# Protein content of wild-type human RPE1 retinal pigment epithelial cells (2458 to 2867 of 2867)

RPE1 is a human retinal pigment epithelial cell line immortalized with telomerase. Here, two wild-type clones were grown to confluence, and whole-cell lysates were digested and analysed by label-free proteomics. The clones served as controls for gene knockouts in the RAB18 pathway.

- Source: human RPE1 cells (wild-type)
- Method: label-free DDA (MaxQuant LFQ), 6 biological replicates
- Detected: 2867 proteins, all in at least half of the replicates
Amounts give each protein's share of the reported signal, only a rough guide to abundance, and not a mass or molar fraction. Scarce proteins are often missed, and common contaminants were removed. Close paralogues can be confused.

rank	gene	name	amount (ppm)	detected_in
2458	LAMP1	Lysosome-associated membrane glycoprotein 1	6.2	6/6
2459	FAM120C	Constitutive coactivator of PPAR-gamma-like protein 2	6.2	4/6
2460	SLC4A7	Sodium bicarbonate cotransporter 3	6.2	4/6
2461	LLGL1	Lethal(2) giant larvae protein homolog 1	6.2	5/6
2462	TBCC	Tubulin-specific chaperone C	6.1	4/6
2463	SLC30A1	Proton-coupled zinc antiporter SLC30A1	6.1	5/6
2464	PDXP	Chronophin	6.1	5/6
2465	SNCA	Alpha-synuclein	6.1	6/6
2466	ARHGAP22	Rho GTPase-activating protein 22	6.1	6/6
2467	PLAT	Tissue-type plasminogen activator	6.1	6/6
2468	PNO1	RNA-binding protein PNO1	6.1	5/6
2469	LNPK	Endoplasmic reticulum junction formation protein lunapark	6.1	6/6
2470	GNPDA1	Glucosamine-6-phosphate deaminase 1	6.1	6/6
2471	NDE1/NDEL1	Nuclear distribution protein nudE homolog 1	6.1	5/6
2472	MGST3	Glutathione S-transferase 3, mitochondrial	6.1	3/6
2473	WDR44	WD repeat-containing protein 44	6.1	5/6
2474	OSBPL3	Oxysterol-binding protein-related protein 3	6.1	6/6
2475	ITCH	E3 ubiquitin-protein ligase Itchy homolog	6.1	6/6
2476	GNA11	Guanine nucleotide-binding protein subunit alpha-11	6.1	4/6
2477	SMIM20	Small integral membrane protein 20	6	4/6
2478	GAA	Lysosomal alpha-glucosidase	6	5/6
2479	PPCS	Phosphopantothenate--cysteine ligase	6	6/6
2480	THUMPD1	THUMP domain-containing protein 1	6	6/6
2481	FAF1	FAS-associated factor 1	6	6/6
2482	NQO2	Ribosyldihydronicotinamide dehydrogenase [quinone]	6	3/6
2483	MRPL10	Large ribosomal subunit protein uL10m	6	4/6
2484	C19orf25	UPF0449 protein C19orf25	6	5/6
2485	REPS1	RalBP1-associated Eps domain-containing protein 1	6	6/6
2486	ACSF2	Medium-chain acyl-CoA ligase ACSF2, mitochondrial	6	6/6
2487	ARFGAP1	ADP-ribosylation factor GTPase-activating protein 1	6	5/6
2488	MRPS18A	Large ribosomal subunit protein mL66	5.9	5/6
2489	MCCC1	Methylcrotonoyl-CoA carboxylase subunit alpha, mitochondrial	5.9	6/6
2490	NUP54	Nucleoporin p54	5.9	5/6
2491	RDH11	Retinol dehydrogenase 11	5.9	6/6
2492	RBM22	Pre-mRNA-splicing factor RBM22	5.9	4/6
2493	NAT10	RNA cytidine acetyltransferase	5.9	6/6
2494	SLC27A1	Long-chain fatty acid transport protein 1	5.9	6/6
2495	PPIC	Peptidyl-prolyl cis-trans isomerase C	5.8	6/6
2496	COG5	Conserved oligomeric Golgi complex subunit 5	5.8	6/6
2497	RALA	Ras-related protein Ral-A	5.8	6/6
2498	GULP1	PTB domain-containing engulfment adapter protein 1	5.8	6/6
2499	PHC2	Polyhomeotic-like protein 2	5.8	5/6
2500	IFIT1	Antiviral innate immune response effector IFIT1	5.8	6/6
2501	PTPRJ	Receptor-type tyrosine-protein phosphatase eta	5.8	6/6
2502	VPS33B	Vacuolar protein sorting-associated protein 33B	5.8	5/6
2503	SMARCA1	SWI/SNF-related matrix-associated actin-dependent regulator of chromatin subfamily A member 1	5.7	6/6
2504	TNS1	Tensin-1	5.7	5/6
2505	MTG1	Mitochondrial ribosome-associated GTPase 1	5.7	4/6
2506	PAK1	Serine/threonine-protein kinase PAK 1	5.7	6/6
2507	SARM1	NAD(+) hydrolase SARM1	5.7	6/6
2508	GNA13	Guanine nucleotide-binding protein subunit alpha-13	5.7	5/6
2509	BMS1	Ribosome biogenesis protein BMS1 homolog	5.7	6/6
2510	DUSP12	Dual specificity protein phosphatase 12	5.7	6/6
2511	EXOSC10	Exosome complex component 10	5.7	4/6
2512	DHX38	Pre-mRNA-splicing factor ATP-dependent RNA helicase PRP16	5.7	6/6
2513	PUM3	Pumilio homolog 3	5.7	6/6
2514	AARS2	Alanine--tRNA ligase, mitochondrial	5.6	5/6
2515	YTHDF3	YTH domain-containing family protein 3	5.6	4/6
2516	ATG7	Ubiquitin-like modifier-activating enzyme ATG7	5.6	4/6
2517	PUS7	Pseudouridylate synthase 7 homolog	5.6	5/6
2518	ABLIM3	Actin-binding LIM protein 3	5.6	5/6
2519	ECM1	Extracellular matrix protein 1	5.6	6/6
2520	ARMCX3	Armadillo repeat-containing X-linked protein 3	5.6	5/6
2521	ZNF185	Zinc finger protein 185	5.5	3/6
2522	TAB1	TGF-beta-activated kinase 1 and MAP3K7-binding protein 1	5.5	5/6
2523	CHST14	Carbohydrate sulfotransferase 14	5.5	6/6
2524	PON2	Serum paraoxonase/arylesterase 2	5.5	6/6
2525	GABPB1	GA-binding protein subunit beta-1	5.5	6/6
2526	RTF1	RNA polymerase-associated protein RTF1 homolog	5.5	6/6
2527	WDR43	WD repeat-containing protein 43	5.5	5/6
2528	DOHH	Deoxyhypusine hydroxylase	5.5	4/6
2529	RAP2B/RAP2C/RAP2A	Ras-related protein Rap-2b	5.5	6/6
2530	RPAP3	RNA polymerase II-associated protein 3	5.5	5/6
2531	UBL4A	Ubiquitin-like protein 4A	5.4	6/6
2532	DNTTIP2	Deoxynucleotidyltransferase terminal-interacting protein 2	5.4	5/6
2533	RBPMS	RNA-binding protein with multiple splicing	5.4	5/6
2534	ANKFY1	Rabankyrin-5	5.4	5/6
2535	PLCG1	1-phosphatidylinositol 4,5-bisphosphate phosphodiesterase gamma-1	5.4	5/6
2536	CHD3	Chromodomain-helicase-DNA-binding protein 3	5.4	6/6
2537	RELA	Transcription factor p65	5.4	5/6
2538	MORF4L2	Mortality factor 4-like protein 2	5.4	6/6
2539	DNAJB4	DnaJ homolog subfamily B member 4	5.3	4/6
2540	MTFR1L	Mitochondrial fission regulator 1-like	5.3	5/6
2541	MAPKAPK2	MAP kinase-activated protein kinase 2	5.3	4/6
2542	SHMT1	Serine hydroxymethyltransferase, cytosolic	5.3	6/6
2543	AGL	Glycogen debranching enzyme	5.3	6/6
2544	ERC1	ELKS/Rab6-interacting/CAST family member 1	5.3	4/6
2545	SRRM1	Serine/arginine repetitive matrix protein 1	5.3	5/6
2546	NECAP2	Adaptin ear-binding coat-associated protein 2	5.3	5/6
2547	PSMG4	Proteasome assembly chaperone 4	5.3	5/6
2548	LIMD1	LIM domain-containing protein 1	5.3	6/6
2549	STXBP5	Syntaxin-binding protein 5	5.3	5/6
2550	NUMB	Protein numb homolog	5.2	5/6
2551	TRIP4	Activating signal cointegrator 1	5.2	4/6
2552	TLN2	Talin-2	5.2	4/6
2553	L3HYPDH	Trans-3-hydroxy-L-proline dehydratase	5.2	4/6
2554	ANP32E	Acidic leucine-rich nuclear phosphoprotein 32 family member E	5.2	4/6
2555	SCARB2	Lysosome membrane protein 2	5.2	4/6
2556	DPM1	Dolichol-phosphate mannosyltransferase subunit 1	5.2	4/6
2557	CYB5R1	NADH-cytochrome b5 reductase 1	5.2	4/6
2558	DERA	Deoxyribose-phosphate aldolase	5.2	4/6
2559	MEPCE	7SK snRNA methylphosphate capping enzyme	5.2	6/6
2560	EPB41L3	Band 4.1-like protein 3	5.1	4/6
2561	AUH	Methylglutaconyl-CoA hydratase, mitochondrial	5.1	6/6
2562	OSBPL9	Oxysterol-binding protein-related protein 9	5.1	6/6
2563	IFI35	Interferon-induced 35 kDa protein	5.1	6/6
2564	RPS6KA3	Ribosomal protein S6 kinase alpha-3	5.1	5/6
2565	VPS25	Vacuolar protein-sorting-associated protein 25	5.1	6/6
2566	CAPN5	Calpain-5	5.1	4/6
2567	NOL9	Polynucleotide 5'-hydroxyl-kinase NOL9	5	6/6
2568	OVCA2	Esterase OVCA2	5	5/6
2569	ZC3H4	Zinc finger CCCH domain-containing protein 4	5	6/6
2570	PSMB9	Proteasome subunit beta type-9	5	3/6
2571	IRF2BP2	Interferon regulatory factor 2-binding protein 2	5	5/6
2572	MICAL1	[F-actin]-monooxygenase MICAL1	5	6/6
2573	APIP	Methylthioribulose-1-phosphate dehydratase	5	6/6
2574	KTI12	Protein KTI12 homolog	4.9	5/6
2575	RAB2A	Ras-related protein Rab-2A	4.9	5/6
2576	RAB3GAP2	Rab3 GTPase-activating protein non-catalytic subunit	4.9	5/6
2577	ARL6IP4	ADP-ribosylation factor-like protein 6-interacting protein 4	4.9	5/6
2578	RBM42	RNA-binding protein 42	4.9	5/6
2579	AK5	Adenylate kinase isoenzyme 5	4.9	5/6
2580	NOSIP	Nitric oxide synthase-interacting protein	4.9	4/6
2581	MAPRE2	Microtubule-associated protein RP/EB family member 2	4.9	5/6
2582	MICAL2	[F-actin]-monooxygenase MICAL2	4.8	6/6
2583	SPR	Sepiapterin reductase	4.8	4/6
2584	MRPL35	Large ribosomal subunit protein bL35m	4.8	5/6
2585	P4HTM	Transmembrane prolyl 4-hydroxylase	4.8	5/6
2586	PRMT1	Protein arginine N-methyltransferase 1	4.8	6/6
2587	EXOC2	Exocyst complex component 2	4.8	5/6
2588	LPXN	Leupaxin	4.8	6/6
2589	PPIL4	Peptidyl-prolyl cis-trans isomerase-like 4	4.8	6/6
2590	TSC22D1	TSC22 domain family protein 1	4.8	5/6
2591	WASHC3	WASH complex subunit 3	4.8	5/6
2592	ZNF638	Zinc finger protein 638	4.8	6/6
2593	PBRM1	Protein polybromo-1	4.8	5/6
2594	KDM2A	Lysine-specific demethylase 2A	4.8	6/6
2595	RPL7L1	Ribosomal protein uL30-like	4.7	6/6
2596	GTF3C1	General transcription factor 3C polypeptide 1	4.7	6/6
2597	SLC27A4	Long-chain fatty acid transport protein 4	4.7	5/6
2598	PDPR	Pyruvate dehydrogenase phosphatase regulatory subunit, mitochondrial	4.7	6/6
2599	SNAPIN	SNARE-associated protein Snapin	4.7	4/6
2600	TSFM	Elongation factor Ts, mitochondrial	4.7	4/6
2601	THEM6	Protein THEM6	4.7	6/6
2602	BCKDHB	2-oxoisovalerate dehydrogenase subunit beta, mitochondrial	4.7	4/6
2603	CCN1	CCN family member 1	4.6	6/6
2604	MTX2	Metaxin-2	4.6	6/6
2605	RBMS2	RNA-binding motif, single-stranded-interacting protein 2	4.6	6/6
2606	ARAP1	Arf-GAP with Rho-GAP domain, ANK repeat and PH domain-containing protein 1	4.6	6/6
2607	CRELD1	Protein disulfide isomerase CRELD1	4.6	6/6
2608	TRIO	Triple functional domain protein	4.6	6/6
2609	KHDRBS3	KH domain-containing, RNA-binding, signal transduction-associated protein 3	4.5	6/6
2610	BYSL	Bystin	4.5	4/6
2611	SRGAP2/SRGAP2B/SRGAP2C	SLIT-ROBO Rho GTPase-activating protein 2	4.5	4/6
2612	ANK2	Ankyrin-2	4.4	4/6
2613	SNTB1	Beta-1-syntrophin	4.4	4/6
2614	AK4	Adenylate kinase 4, mitochondrial	4.4	4/6
2615	CCDC9B	Coiled-coil domain-containing protein 9B	4.4	6/6
2616	TAOK1/TAOK3	Serine/threonine-protein kinase TAO1	4.4	6/6
2617	IGF2BP1	Insulin-like growth factor 2 mRNA-binding protein 1	4.4	6/6
2618	ASAP2	Arf-GAP with SH3 domain, ANK repeat and PH domain-containing protein 2	4.4	6/6
2619	SIAE	Sialate O-acetylesterase	4.3	5/6
2620	CENPB	Major centromere autoantigen B	4.3	6/6
2621	AGRN	Agrin	4.3	6/6
2622	FAF2	FAS-associated factor 2	4.3	6/6
2623	RRM2	Ribonucleoside-diphosphate reductase subunit M2	4.3	5/6
2624	DAB2	Disabled homolog 2	4.3	3/6
2625	RFC3	Replication factor C subunit 3	4.3	5/6
2626	TSN	Translin	4.3	6/6
2627	USP16	Ubiquitin carboxyl-terminal hydrolase 16	4.3	5/6
2628	LZIC	Protein LZIC	4.2	4/6
2629	AFG2B	ATPase family gene 2 protein homolog B	4.2	5/6
2630	WASHC2C/WASHC2A	WASH complex subunit 2C	4.2	4/6
2631	XRCC4	DNA repair protein XRCC4	4.2	6/6
2632	GLB1	Beta-galactosidase	4.2	5/6
2633	PIK3C3	Phosphatidylinositol 3-kinase catalytic subunit type 3	4.2	6/6
2634	UTP14A	U3 small nucleolar RNA-associated protein 14 homolog A	4.2	6/6
2635	EXOC6	Exocyst complex component 6	4.2	6/6
2636	MTX1	Metaxin-1	4.2	6/6
2637	TIA1	Cytotoxic granule associated RNA binding protein TIA1	4.2	5/6
2638	PPM1B/PPM1A	Protein phosphatase 1B	4.2	5/6
2639	SPAG7	Sperm-associated antigen 7	4.1	4/6
2640	SSH1	Protein phosphatase Slingshot homolog 1	4.1	4/6
2641	UBQLN4	Ubiquilin-4	4.1	5/6
2642	PARVA	Alpha-parvin	4.1	5/6
2643	ACSS2	Acetyl-coenzyme A synthetase, cytoplasmic	4.1	4/6
2644	MRPS15	Small ribosomal subunit protein uS15m	4	4/6
2645	GPT2	Alanine aminotransferase 2	4	3/6
2646	MTA1	Metastasis-associated protein MTA1	4	5/6
2647	GRWD1	Glutamate-rich WD repeat-containing protein 1	4	3/6
2648	YIF1A	Protein YIF1A	4	5/6
2649	TSPO	Translocator protein	4	4/6
2650	MVB12A	Multivesicular body subunit 12A	4	4/6
2651	PTPN12	Tyrosine-protein phosphatase non-receptor type 12	4	4/6
2652	VPS45	Vacuolar protein sorting-associated protein 45	4	6/6
2653	PSMG2	Proteasome assembly chaperone 2	4	6/6
2654	MVK	Mevalonate kinase	3.9	4/6
2655	NUP43	Nucleoporin Nup43	3.9	5/6
2656	EPN1	Epsin-1	3.9	3/6
2657	ACTR1B	Beta-centractin	3.9	4/6
2658	SMARCA4	SWI/SNF-related matrix-associated actin-dependent regulator of chromatin subfamily A member 4	3.9	6/6
2659	EXOSC1	Exosome complex component CSL4	3.9	6/6
2660	NMT2	Glycylpeptide N-tetradecanoyltransferase 2	3.9	4/6
2661	SPTBN2	Spectrin beta chain, non-erythrocytic 2	3.8	5/6
2662	MCRIP1	Mapk-regulated corepressor-interacting protein 1	3.8	6/6
2663	CLUH	Clustered mitochondria protein homolog	3.8	6/6
2664	CEP41	Centrosomal protein of 41 kDa	3.7	6/6
2665	BIN3	Bridging integrator 3	3.7	4/6
2666	TBC1D2	TBC1 domain family member 2A	3.7	4/6
2667	CCDC88A	Girdin	3.7	4/6
2668	EML3	Echinoderm microtubule-associated protein-like 3	3.7	3/6
2669	NOTCH2	Neurogenic locus notch homolog protein 2	3.7	5/6
2670	VRK1	Serine/threonine-protein kinase VRK1	3.7	6/6
2671	NTMT1	N-terminal Xaa-Pro-Lys N-methyltransferase 1	3.7	4/6
2672	SMAD2	Mothers against decapentaplegic homolog 2	3.7	5/6
2673	FTSJ1	tRNA (cytidine(32)/guanosine(34)-2'-O)-methyltransferase	3.6	4/6
2674	VWA8	von Willebrand factor A domain-containing protein 8	3.6	4/6
2675	IRF2BP1	Interferon regulatory factor 2-binding protein 1	3.6	6/6
2676	SHKBP1	SH3KBP1-binding protein 1	3.6	4/6
2677	UTP4	U3 small nucleolar RNA-associated protein 4 homolog	3.6	5/6
2678	DNAJA3	DnaJ homolog subfamily A member 3, mitochondrial	3.5	4/6
2679	RUFY1	RUN and FYVE domain-containing protein 1	3.5	4/6
2680	SH3BP4	SH3 domain-binding protein 4	3.5	3/6
2681	ZNRD2	Protein ZNRD2	3.5	4/6
2682	DDX52	Probable ATP-dependent RNA helicase DDX52	3.5	5/6
2683	NCOR2	Nuclear receptor corepressor 2	3.5	3/6
2684	TOP2A	DNA topoisomerase 2-alpha	3.4	5/6
2685	GNL2	Nucleolar GTP-binding protein 2	3.4	5/6
2686	MRPS14	Small ribosomal subunit protein uS14m	3.4	5/6
2687	EIF4E2	Eukaryotic translation initiation factor 4E type 2	3.4	4/6
2688	LRSAM1	E3 ubiquitin-protein ligase LRSAM1	3.4	6/6
2689	SEMA7A	Semaphorin-7A	3.4	3/6
2690	NFIX	Nuclear factor 1 X-type	3.4	5/6
2691	RPL36AL	Ribosomal protein eL42-like	3.4	5/6
2692	TBC1D9B	TBC1 domain family member 9B	3.4	5/6
2693	DDX28	Probable ATP-dependent RNA helicase DDX28	3.3	5/6
2694	PDS5B	Sister chromatid cohesion protein PDS5 homolog B	3.3	5/6
2695	UBR5	E3 ubiquitin-protein ligase UBR5	3.3	6/6
2696	SURF6	Surfeit locus protein 6	3.3	6/6
2697	AMDHD2	N-acetylglucosamine-6-phosphate deacetylase	3.3	6/6
2698	SMTN	Smoothelin	3.3	6/6
2699	CTSZ	Cathepsin Z	3.3	4/6
2700	SHOC2	Leucine-rich repeat protein SHOC-2	3.3	4/6
2701	MAK16	Protein MAK16 homolog	3.3	4/6
2702	PIP4K2C	Phosphatidylinositol 5-phosphate 4-kinase type-2 gamma	3.3	5/6
2703	TPX2	Targeting protein for Xklp2	3.3	6/6
2704	COMMD6	COMM domain-containing protein 6	3.3	6/6
2705	NBEA	Neurobeachin	3.2	6/6
2706	PACSIN3	Protein kinase C and casein kinase substrate in neurons protein 3	3.2	6/6
2707	MT-CO2	Cytochrome c oxidase subunit 2	3.2	5/6
2708	MCMBP	Mini-chromosome maintenance complex-binding protein	3.2	4/6
2709	GTF2E1	General transcription factor IIE subunit 1	3.2	3/6
2710	OSGEP	tRNA N6-adenosine threonylcarbamoyltransferase	3.2	4/6
2711	NME4	Nucleoside diphosphate kinase, mitochondrial	3.2	4/6
2712	WDR13	WD repeat-containing protein 13	3.2	4/6
2713	ARF1/ARF3	ADP-ribosylation factor 1	3.2	3/6
2714	MFF	Mitochondrial fission factor	3.2	4/6
2715	OSBP	Oxysterol-binding protein 1	3.2	4/6
2716	JUN/JUND	Transcription factor Jun	3.1	3/6
2717	NUB1	NEDD8 ultimate buster 1	3.1	4/6
2718	ROCK2	Rho-associated protein kinase 2	3.1	5/6
2719	TANC1	Protein TANC1	3.1	6/6
2720	UBE2L6	Ubiquitin/ISG15-conjugating enzyme E2 L6	3.1	4/6
2721	SSU72	RNA polymerase II subunit A C-terminal domain phosphatase SSU72	3.1	4/6
2722	VMA22	Vacuolar ATPase assembly protein VMA22	3.1	4/6
2723	RIMOC1	RAB7A-interacting MON1-CCZ1 complex subunit 1	3.1	3/6
2724	CENPV	Centromere protein V	3.1	3/6
2725	ZPR1	Zinc finger protein ZPR1	3.1	5/6
2726	AGFG1	Arf-GAP domain and FG repeat-containing protein 1	3.1	6/6
2727	ASCC2	Activating signal cointegrator 1 complex subunit 2	3	5/6
2728	SYNM	Synemin	3	5/6
2729	RBPJ	Recombining binding protein suppressor of hairless	3	4/6
2730	GAK	Cyclin-G-associated kinase	3	4/6
2731	SUPT6H	Transcription elongation factor SPT6	3	3/6
2732	PBLD	Phenazine biosynthesis-like domain-containing protein	3	5/6
2733	GTF2E2	Transcription initiation factor IIE subunit beta	2.9	6/6
2734	FNBP1L	Formin-binding protein 1-like	2.9	6/6
2735	CD99	CD99 antigen	2.9	6/6
2736	SEC63	Translocation protein SEC63 homolog	2.9	4/6
2737	MBOAT7	Membrane-bound acylglycerophosphatidylinositol O-acyltransferase MBOAT7	2.9	4/6
2738	TACC1	Transforming acidic coiled-coil-containing protein 1	2.9	5/6
2739	STX12	Syntaxin-12	2.8	5/6
2740	VPS51	Vacuolar protein sorting-associated protein 51 homolog	2.8	4/6
2741	OSBPL8	Oxysterol-binding protein-related protein 8	2.8	4/6
2742	CLCN3/CLCN5/CLCN4	H(+)/Cl(-) exchange transporter 3	2.8	5/6
2743	CREB1/ATF1	Cyclic AMP-responsive element-binding protein 1	2.8	4/6
2744	SYNPO	Synaptopodin	2.8	3/6
2745	IPO9	Importin-9	2.8	5/6
2746	CDK11A/CDK11B	Cyclin-dependent kinase 11A	2.8	3/6
2747	TMUB1	Transmembrane and ubiquitin-like domain-containing protein 1	2.8	5/6
2748	MED20	Mediator of RNA polymerase II transcription subunit 20	2.7	4/6
2749	COPG2	Coatomer subunit gamma-2	2.7	4/6
2750	DNAH5	Dynein axonemal heavy chain 5	2.7	3/6
2751	ATP2C1	Calcium-transporting ATPase type 2C member 1	2.7	4/6
2752	TCF25	Ribosome quality control complex subunit TCF25	2.7	3/6
2753	EXOG	Nuclease EXOG, mitochondrial	2.7	5/6
2754	HLA-H	Putative HLA class I histocompatibility antigen, alpha chain H	2.7	4/6
2755	SLC25A13	Electrogenic aspartate/glutamate antiporter SLC25A13, mitochondrial	2.7	6/6
2756	EHBP1L1	EH domain-binding protein 1-like protein 1	2.7	5/6
2757	EMG1	Ribosomal RNA small subunit methyltransferase NEP1	2.7	3/6
2758	CPNE7	Copine-7	2.7	4/6
2759	TK1	Thymidine kinase, cytosolic	2.6	4/6
2760	STX16	Syntaxin-16	2.6	5/6
2761	SACM1L	Phosphatidylinositol-3-phosphatase SAC1	2.6	3/6
2762	RAB23	Ras-related protein Rab-23	2.5	4/6
2763	EXOC4	Exocyst complex component 4	2.5	4/6
2764	COL4A1	Collagen alpha-1(IV) chain	2.5	5/6
2765	PDHX	Pyruvate dehydrogenase protein X component, mitochondrial	2.5	3/6
2766	FN3KRP	Ketosamine-3-kinase	2.5	3/6
2767	TIMM23/TIMM23B	Mitochondrial import inner membrane translocase subunit Tim23	2.5	3/6
2768	HPS6	BLOC-2 complex member HPS6	2.5	4/6
2769	NRGN	Neurogranin	2.5	5/6
2770	MOB1A/MOB1B	MOB kinase activator 1A	2.5	5/6
2771	GMPR	GMP reductase 1	2.5	4/6
2772	CYP51A1	Lanosterol 14-alpha demethylase	2.5	4/6
2773	LRBA	Lipopolysaccharide-responsive and beige-like anchor protein	2.4	5/6
2774	RFC5	Replication factor C subunit 5	2.4	5/6
2775	DOK1	Docking protein 1	2.4	3/6
2776	TOMM20	Mitochondrial import receptor subunit TOM20 homolog	2.4	4/6
2777	COX8A	Cytochrome c oxidase subunit 8A, mitochondrial	2.4	3/6
2778	MCU	Calcium uniporter protein, mitochondrial	2.4	5/6
2779	PLEKHA5	Pleckstrin homology domain-containing family A member 5	2.3	4/6
2780	MPHOSPH6	M-phase phosphoprotein 6	2.3	5/6
2781	IL6ST	Interleukin-6 receptor subunit beta	2.3	4/6
2782	ARHGEF40	Rho guanine nucleotide exchange factor 40	2.3	3/6
2783	RFC1	Replication factor C subunit 1	2.3	4/6
2784	TRIM32	E3 ubiquitin-protein ligase TRIM32	2.3	4/6
2785	DDX47	Probable ATP-dependent RNA helicase DDX47	2.2	3/6
2786	CDK6	Cyclin-dependent kinase 6	2.2	5/6
2787	MMS19	MMS19 nucleotide excision repair protein homolog	2.2	4/6
2788	POLR1G	DNA-directed RNA polymerase I subunit RPA34	2.2	4/6
2789	CD9	CD9 antigen	2.2	3/6
2790	TRIM16	Tripartite motif-containing protein 16	2.2	4/6
2791	WDR11	WD repeat-containing protein 11	2.2	3/6
2792	DUS2	tRNA-dihydrouridine(20) synthase [NAD(P)+]-like	2.2	6/6
2793	CDKN2AIP	CDKN2A-interacting protein	2.1	4/6
2794	MTMR6	Phosphatidylinositol-3,5-bisphosphate 3-phosphatase MTMR6	2.1	5/6
2795	PRCC	Proline-rich protein PRCC	2.1	5/6
2796	MARCHF5	E3 ubiquitin-protein ligase MARCHF5	2	3/6
2797	LIG3	DNA ligase 3	2	3/6
2798	ABR	Active breakpoint cluster region-related protein	2	4/6
2799	ISY1	Pre-mRNA-splicing factor ISY1 homolog	2	4/6
2800	GCSH	Glycine cleavage system H protein, mitochondrial	2	3/6
2801	TUBGCP2	Gamma-tubulin complex component 2	2	4/6
2802	ARID1A	AT-rich interactive domain-containing protein 1A	1.9	5/6
2803	HIP1R	Huntingtin-interacting protein 1-related protein	1.9	3/6
2804	CTNNBL1	Beta-catenin-like protein 1	1.9	3/6
2805	EPS15	Epidermal growth factor receptor substrate 15	1.9	4/6
2806	ARMC6	Armadillo repeat-containing protein 6	1.9	4/6
2807	PELP1	Proline-, glutamic acid- and leucine-rich protein 1	1.9	3/6
2808	ANO6	Anoctamin-6	1.9	4/6
2809	WTAP	Pre-mRNA-splicing regulator WTAP	1.9	5/6
2810	CARS2	Probable cysteine--tRNA ligase, mitochondrial	1.8	4/6
2811	AFG2A	ATPase family gene 2 protein homolog A	1.8	4/6
2812	MVD	Diphosphomevalonate decarboxylase	1.8	3/6
2813	LEMD3	Inner nuclear membrane protein Man1	1.7	4/6
2814	TRIM22	E3 ubiquitin-protein ligase TRIM22	1.7	3/6
2815	HMGN4	High mobility group nucleosome-binding domain-containing protein 4	1.6	4/6
2816	TRAPPC8	Trafficking protein particle complex subunit 8	1.6	3/6
2817	QRICH1	Transcriptional regulator QRICH1	1.6	6/6
2818	VPS37A	Vacuolar protein sorting-associated protein 37A	1.6	4/6
2819	SMG9	Nonsense-mediated mRNA decay factor SMG9	1.6	4/6
2820	KSR1	Kinase suppressor of Ras 1	1.6	4/6
2821	CBS	Cystathionine beta-synthase	1.6	4/6
2822	ANTXR2	Anthrax toxin receptor 2	1.6	5/6
2823	YBX3	Y-box-binding protein 3	1.5	3/6
2824	IRAK1	Interleukin-1 receptor-associated kinase 1	1.5	4/6
2825	LENG8	Leukocyte receptor cluster member 8	1.5	5/6
2826	ZMYND8	MYND-type zinc finger-containing chromatin reader ZMYND8	1.5	4/6
2827	TRIM56	E3 ubiquitin-protein ligase TRIM56	1.5	3/6
2828	TOR1AIP2	Torsin-1A-interacting protein 2	1.5	3/6
2829	PCK2	Phosphoenolpyruvate carboxykinase [GTP], mitochondrial	1.4	3/6
2830	DARS2	Aspartate--tRNA ligase, mitochondrial	1.4	3/6
2831	ZFP36L1	mRNA decay activator protein ZFP36L1	1.4	5/6
2832	POLR2H	DNA-directed RNA polymerases I, II, and III subunit RPABC3	1.4	3/6
2833	MYL6B	Myosin light chain 6B	1.4	4/6
2834	PTRHD1	Putative peptidyl-tRNA hydrolase PTRHD1	1.4	3/6
2835	CDCP1	CUB domain-containing protein 1	1.4	3/6
2836	ARSA	Arylsulfatase A	1.4	3/6
2837	COL12A1	Collagen alpha-1(XII) chain	1.3	3/6
2838	RDH13	Retinol dehydrogenase 13	1.3	3/6
2839	TPD52	Tumor protein D52	1.3	3/6
2840	AKAP17A	A-kinase anchor protein 17A	1.3	5/6
2841	STAMBPL1	AMSH-like protease	1.2	3/6
2842	TJAP1	Tight junction-associated protein 1	1.2	3/6
2843	CADPS2	Calcium-dependent secretion activator 2	1.2	3/6
2844	CLPB	Mitochondrial disaggregase	1.2	5/6
2845	NUP85	Nuclear pore complex protein Nup85	1.1	3/6
2846	FKBP15	FK506-binding protein 15	1.1	3/6
2847	TRMT61A	tRNA (adenine(58)-N(1))-methyltransferase catalytic subunit TRMT61A	1.1	3/6
2848	HSPA1L	Heat shock 70 kDa protein 1-like	1	3/6
2849	HDAC7	Histone deacetylase 7	1	3/6
2850	STX8	Syntaxin-8	1	4/6
2851	MPI	Mannose-6-phosphate isomerase	1	3/6
2852	FNTA	Protein farnesyltransferase/geranylgeranyltransferase type-1 subunit alpha	0.98	5/6
2853	WWC3	Protein WWC3	0.9	3/6
2854	SMAD1/SMAD5	Mothers against decapentaplegic homolog 1	0.85	3/6
2855	STX18	Syntaxin-18	0.81	4/6
2856	TUBGCP3	Gamma-tubulin complex component 3	0.8	3/6
2857	KIF13B	Kinesin-like protein KIF13B	0.79	3/6
2858	GPHN	Gephyrin	0.78	4/6
2859	ARF5	ADP-ribosylation factor 5	0.75	4/6
2860	MAP2K3	Dual specificity mitogen-activated protein kinase kinase 3	0.66	3/6
2861	PLAU	Urokinase-type plasminogen activator	0.55	3/6
2862	WWTR1	WW domain-containing transcription regulator protein 1	0.52	3/6
2863	PTX3	Pentraxin-related protein PTX3	0.4	3/6
2864	XPO7	Exportin-7	0.4	3/6
2865	CLGN	Calmegin	0.33	3/6
2866	PPFIA1	Liprin-alpha-1	0.31	3/6
2867	GOLM2	Protein GOLM2	0.24	4/6